Title: Pyridoxine/pyridoxamine 5'-phosphate oxidase (pdxH) in Bacteroides thetaiotaomicron

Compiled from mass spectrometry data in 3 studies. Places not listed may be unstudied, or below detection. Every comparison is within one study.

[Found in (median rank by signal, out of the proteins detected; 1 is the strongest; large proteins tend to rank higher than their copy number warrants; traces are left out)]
- cultured cells (Bacteroides thetaiotaomicron with Agathobacter rectalis) — #680 of 2000 (1 study)
- cultured cells — #970 of 2000 (3 studies, 800 to 1500)

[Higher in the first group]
- whole cells of Bacteroides thetaiotaomicron VPI-5482 | BT1221 (G6PDH) deletion vs wild type | 5.4x (n=6)
- whole cells of Bacteroides thetaiotaomicron VPI-5482 | rokA (glucokinase) deletion vs wild type | 4x (n=5)
- whole cells of Bacteroides thetaiotaomicron VPI-5482 | rokA deletion in ppGpp0 background vs ppGpp0 alone | 2.9x (n=6)